Scrib – Protein scribble homolog in Rattus norvegicus [D3ZWS0]

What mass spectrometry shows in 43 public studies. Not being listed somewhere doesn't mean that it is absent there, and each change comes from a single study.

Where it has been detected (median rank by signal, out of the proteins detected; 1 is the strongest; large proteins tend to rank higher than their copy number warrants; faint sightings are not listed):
Sertoli cells  #690 of 4400 (1 study)
spinal cord  #1000 of 6700 (2 studies, 710 to 1300)
neurointermediate lobe of pituitary  #1200 of 7400 (2 studies, 990 to 1400)
INS-1E cells  #1200 of 6300 (2 studies, 970 to 1300)
primitive heart tube  #1400 of 7100 (1 study)
INS-1 cells  #1200 of 5000 (1 study)
heart primordium  #1400 of 7200 (1 study)
submandibular gland  #1200 of 4700 (1 study)
prostate  #1200 of 3900 (1 study)
R28 cells  #1400 of 4200 (1 study)
RCS cells  #1200 of 3400 (1 study)
heart  #1800 of 6500 (2 studies, 1600 to 1900)
spermatocytes  #1600 of 4300 (1 study)
spermatids  #1700 of 4200 (1 study)
trigeminal ganglion  #1900 of 4800 (1 study)
kidney  #2500 of 7300 (3 studies, 1800 to 3400)
astrocytes  #1800 of 3700 (1 study)
cerebellum molecular layer  #2200 of 5100 (1 study)
left atrium  #2300 of 5600 (1 study)
right atrium  #2400 of 5700 (1 study)
lung  #2800 of 7600 (2 studies, 2200 to 3400)
testis  #2400 of 5600 (1 study)
cardiac fibroblasts  #1700 of 2800 (1 study)
cerebellar white matter  #2300 of 4900 (1 study)
right ventricle  #2400 of 5300 (1 study)
frontal cortex  #2900 of 6700 (1 study)
left ventricle  #2600 of 5400 (1 study)
cardiomyocytes  #2200 of 4000 (3 studies, 2100 to 2400)
atrial cardiomyocytes  #2400 of 4400 (1 study)
liver  #2400 of 4100 (5 studies, 1600 to 3100)
bone marrow mesenchymal stromal cells  #3300 of 7300 (1 study)
cortical neurons  #2600 of 4700 (1 study)
glomerulus  #3100 of 6200 (1 study)
hippocampus  #3700 of 8500 (2 studies, 2700 to 4600)
brain  #3200 of 6100 (2 studies, 2300 to 4200)
PC12 cells  #2700 of 3900 (1 study)
kidney tubules  #3400 of 5900 (1 study)
cultured neuronal cells  #4000 of 6300 (1 study)

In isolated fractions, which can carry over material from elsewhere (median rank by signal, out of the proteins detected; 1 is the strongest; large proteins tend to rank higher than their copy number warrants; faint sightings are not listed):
INS-1E cells, nucleus  #250 of 9300 (1 study)
L6 myoblasts, membranes  #770 of 6200 (1 study)
INS-1E cells, membranes  #1500 of 9300 (1 study)

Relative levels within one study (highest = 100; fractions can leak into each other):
fractions of INS-1E cells: nucleus 100, whole 9, membranes 8, cytoplasm 2

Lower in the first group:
doxorubicin vs saline [hearts of young Sprague-Dawley rats, males and females pooled]: 1.6x (n=6)
3 days of differentiation vs undifferentiated myoblasts [membrane-enriched fraction of rat L6 myoblast cell line differentiated into myotubes]: 1.4x (n=3)
7-day myotubes vs undifferentiated myoblasts [membrane-enriched fraction of rat L6 myoblast cell line differentiated into myotubes]: 1.6x (n=3)
iE-DAP (24 h) vs untreated [rat alveolar macrophage NR8383 cells]: 1.5x (n=4)

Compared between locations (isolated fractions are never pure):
cytoplasm vs total lysate [Rattus norvegicus INS-1E cells]: 7.6x lower (n=3)
nucleus vs total lysate [Rattus norvegicus INS-1E cells]: 10x higher (n=3)

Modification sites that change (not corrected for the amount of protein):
S1315 phosphorylation (D3ZWS0): hyperosmotic stress vs untreated [differentiated rat L6 myotubes]: 3.4x higher (n=3)
S1483 phosphorylation (D3ZWS0): hyperosmotic stress vs untreated [differentiated rat L6 myotubes]: 1.6x higher (n=3)
S1516 phosphorylation (D3ZWS0): DNP vs untreated [differentiated rat L6 myotubes]: 2.5x lower (n=4)
S1549 phosphorylation (D3ZWS0): DNP vs untreated [differentiated rat L6 myotubes]: 2.4x lower (n=4)
S1549 phosphorylation (D3ZWS0): thapsigargin vs untreated [differentiated rat L6 myotubes]: 3.7x lower (n=4)
S1549 phosphorylation (D3ZWS0): hyperosmotic stress vs untreated [differentiated rat L6 myotubes]: 3.2x higher (n=3)
S1555 phosphorylation (D3ZWS0): DNP vs untreated [differentiated rat L6 myotubes]: 3x lower (n=4)
S1555 phosphorylation (D3ZWS0): thapsigargin vs untreated [differentiated rat L6 myotubes]: 3.4x lower (n=4)
S1555 phosphorylation (D3ZWS0): hyperosmotic stress vs untreated [differentiated rat L6 myotubes]: 3.4x higher (n=3)